Prss2 (Anionic trypsin-2) in Mus musculus [P07146]

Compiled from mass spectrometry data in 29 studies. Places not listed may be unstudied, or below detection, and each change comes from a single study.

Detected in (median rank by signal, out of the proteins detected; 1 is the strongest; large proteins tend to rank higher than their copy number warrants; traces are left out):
pancreas | no. 24 of 1800 (6 studies, 2 to 160)
feces (microbial community with Mus musculus) | no. 28 of 680 (3 studies, 21 to 87)
feces (Mus musculus with microbial community) | no. 16 of 170 (1 study)
feces | no. 51 of 560 (2 studies, 7 to 95)
intestine | no. 200 of 7600 (3 studies, 92 to 640)
pancreatic islets | no. 1000 of 7200 (4 studies, 220 to 5800)
stomach | no. 1800 of 7700 (2 studies, 430 to 3200)
small intestine | no. 1800 of 6000 (2 studies, 1500 to 2100)
intestinal crypts | no. 1900 of 3800 (2 studies, 1400 to 2400)
large intestine | no. 2900 of 7300 (1 study)
colon epithelial cells | no. 3400 of 7700 (1 study)
spleen | no. 3200 of 5400 (3 studies, 2700 to 4500)
liver | no. 7200 of 11000 (1 study)

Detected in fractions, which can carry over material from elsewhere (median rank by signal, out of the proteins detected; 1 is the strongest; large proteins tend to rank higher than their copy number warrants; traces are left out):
feces, extracellular proteins (Mus musculus with microbial community) | no. 1 of 370 (1 study)
pancreas, soluble fraction | no. 120 of 4000 (1 study)
pancreas, peptide fraction (molecular weight cut-off filtrate) | no. 54 of 510 (1 study)

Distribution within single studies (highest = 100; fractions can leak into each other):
small intestine 100, large intestine 49, stomach 39, spleen 29

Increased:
wild-type C. rodentium-attached cells (6 dpi) vs uninfected [EpCAM+ colonic epithelial cells sorted from distal colon of C57BL/6 mice]: 5.1-fold (n=3)
C. rodentium-attached vs non-attached cells, wild-type infection at 6 dpi [EpCAM+ colonic epithelial cells sorted from distal colon of C57BL/6 mice]: 3-fold (n=3)
high-fat diet vs control diet [faeces of mice]: 27-fold (n=9)
cerulein-induced acute pancreatitis vs sham [pancreas of mice]: 1.5-fold (n=6)

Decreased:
2'-fucosyllactose supplementation vs none, both on a high-fat diet [faeces of mice]: 11-fold (n=9)